== H3K9me3-proximal proteins in Suv39h1/2 double-knockout mouse embryonic stem cells by ProtA-Turbo biotinylation ==

Mouse embryonic stem cells lacking both SUV39H1 and SUV39H2, the enzymes that trimethylate H3K9 at pericentromeric repeats, were permeabilized and incubated with an antibody against H3K9me3 or with control IgG. A Protein A–TurboID fusion bound to the antibody biotinylated neighbouring proteins, which were then captured on streptavidin. H3K9me3 remaining in these cells is largely placed by other methyltransferases such as SETDB1, at retroelements and other loci.

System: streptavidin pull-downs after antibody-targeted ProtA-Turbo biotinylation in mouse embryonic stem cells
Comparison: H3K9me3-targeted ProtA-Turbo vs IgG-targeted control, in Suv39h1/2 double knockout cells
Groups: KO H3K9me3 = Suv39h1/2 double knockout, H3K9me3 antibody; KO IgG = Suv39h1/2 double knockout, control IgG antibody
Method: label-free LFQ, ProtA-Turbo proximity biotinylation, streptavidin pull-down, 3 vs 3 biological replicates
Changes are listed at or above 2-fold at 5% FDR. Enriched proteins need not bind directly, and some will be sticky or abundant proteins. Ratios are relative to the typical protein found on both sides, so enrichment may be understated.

Of 2033 proteins tested, 70 were enriched.

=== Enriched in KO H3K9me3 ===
Kmt5c – Histone-lysine N-methyltransferase KMT5C; 8.6x, 3/3 agree
Zfp644 – Zinc finger protein 644; 7.6x, 3/3 agree
Phf11 – PHD finger protein 11; 6.7x, 3/3 agree
Znf518a – Zinc finger protein 518A; 6.2x, 3/3 agree
Resf1 – Retroelement silencing factor 1; 5.3x, 3/3 agree
Zfp57 – Zinc finger protein 57; 5x, 3/3 agree
Adnp2 – Activity-dependent neuroprotector homeobox protein 2; 4.8x, 3/3 agree
Rlf – Rearranged L-myc fusion sequence; 4.1x, 3/3 agree
Zmym3 – Zinc finger MYM-type protein 3; 3.8x, 3/3 agree
Nsd2 – Histone-lysine N-methyltransferase NSD2; 3.7x, 3/3 agree
Champ1 – Chromosome alignment-maintaining phosphoprotein 1; 3.6x, 3/3 agree
Znf496 – Zinc finger protein 496; 3.5x, 3/3 agree
Orc1 – Origin recognition complex subunit 1; 3.4x, 3/3 agree
Hells – Lymphocyte-specific helicase; 3.3x, 3/3 agree
Orc3 – Origin recognition complex subunit 3; 3.3x, 3/3 agree
Wiz – Protein Wiz; 3.2x, 3/3 agree
Nsd1 – Histone-lysine N-methyltransferase, H3 lysine-36 specific; 3.2x, 3/3 agree
Atrx – Transcriptional regulator ATRX; 3.2x, 3/3 agree
Sgo1 – Shugoshin 1; 3.1x, 3/3 agree
Acd – Adrenocortical dysplasia protein; 3.1x, 3/3 agree
Phf20 – PHD finger protein 20; 3x, 3/3 agree
Ehmt1 – Histone-lysine N-methyltransferase EHMT1; 3x, 3/3 agree
Zfp292 – Zinc finger protein 292; 2.9x, 3/3 agree
Zmym4 – Zinc finger MYM-type protein 4; 2.8x, 3/3 agree
Pogz – Pogo transposable element with ZNF domain; 2.8x, 3/3 agree
Orc2 – Origin recognition complex subunit 2; 2.8x, 3/3 agree
LRWD1 – Leucine-rich repeat and WD repeat-containing protein 1; 2.8x, 3/3 agree
Lcor – Ligand dependent nuclear receptor corepressor; 2.7x, 3/3 agree
Tinf2 – TERF1-interacting nuclear factor 2; 2.7x, 3/3 agree
Znf462 – Zinc finger protein 462; 2.7x, 3/3 agree
Mis18a – Protein Mis18-alpha; 2.6x, 3/3 agree
Smchd1 – Structural maintenance of chromosomes flexible hinge domain-containing protein 1; 2.6x, 3/3 agree
Aurkc – Aurora kinase C; 2.6x, 3/3 agree
Tasor2 – Protein TASOR 2; 2.5x, 3/3 agree
Znf518b – Zinc finger protein 518B; 2.5x, 3/3 agree
Zmym2 – Zinc finger MYM-type protein 2; 2.5x, 3/3 agree
Bnc2 – Zinc finger protein basonuclin-2; 2.4x, 3/3 agree
Ahdc1 – Transcription factor Gibbin; 2.4x, 3/3 agree
Mga – MAX gene-associated protein; 2.4x, 3/3 agree
Mis18bp1 – Mis18-binding protein 1; 2.4x, 3/3 agree
Cdyl2 – Chromodomain Y-like protein 2; 2.4x, 3/3 agree
Esco1 – N-acetyltransferase ESCO1; 2.3x, 3/3 agree
Nipbl – Nipped-B-like protein; 2.2x, 3/3 agree
Rex2 – Reduced expression 2; 2.2x, 3/3 agree
Ehmt2 – Histone-lysine N-methyltransferase EHMT2; 2.2x, 3/3 agree
Orc5 – Origin recognition complex subunit 5; 2.2x, 3/3 agree
Orc4 – Origin recognition complex subunit 4; 2.2x, 3/3 agree
Zfp677 – Uncharacterized protein; 2.2x, 3/3 agree
Prdm2 – PR domain zinc finger protein 2; 2.2x, 3/3 agree
Gtf3c3 – General transcription factor IIIC, polypeptide 3; 2.2x, 3/3 agree
Mtbp – Mdm2-binding protein; 2.2x, 3/3 agree
Zdbf2 – DBF4-type zinc finger-containing protein 2 homolog; 2.1x, 3/3 agree
Gtf3c1 – General transcription factor 3C polypeptide 1; 2.1x, 3/3 agree
Bptf – Bromodomain PHD finger transcription factor; 2.1x, 3/3 agree
Incenp – Inner centromere protein; 2.1x, 3/3 agree
Terf1 – Telomeric repeat-binding factor 1; 2x, 3/3 agree
Bard1 – BRCA1-associated RING domain protein 1; 2x, 3/3 agree
Atad2 – ATPase family AAA domain-containing protein 2; 2x, 3/3 agree
Kif20a – Kinesin-like protein KIF20A; 2x, 3/3 agree
Trim24 – Transcription intermediary factor 1-alpha; 2x, 3/3 agree

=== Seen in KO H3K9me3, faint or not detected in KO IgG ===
Setdb1 – Histone-lysine N-methyltransferase SETDB1; 3/3 replicates
Mbd1 – Methyl-CpG-binding domain protein 1; 3/3 replicates
Zswim3 – Zinc finger SWIM domain-containing protein 3; 3/3 replicates
Med23 – Mediator of RNA polymerase II transcription subunit 23; 3/3 replicates
Zfp990 – Zinc finger protein 990; 3/3 replicates
Lrif1 – Ligand-dependent nuclear receptor-interacting factor 1; 3/3 replicates
Znf445 – Zinc finger protein 445; 3/3 replicates
Zfp979 – C2H2-type domain-containing protein; 3/3 replicates
Arl14ep – ARL14 effector protein; 3/3 replicates
Anp32b – Acidic leucine-rich nuclear phosphoprotein 32 family member B; 3/3 replicates

SETDB1 and the methyl-CpG-binding protein Mbd1, which partners with SETDB1, were detected only with the H3K9me3 antibody. KRAB zinc finger proteins (Zfp57, Znf445) and the retroelement silencing factor Resf1 are also enriched, fitting H3K9me3 at retroelements and imprinted loci.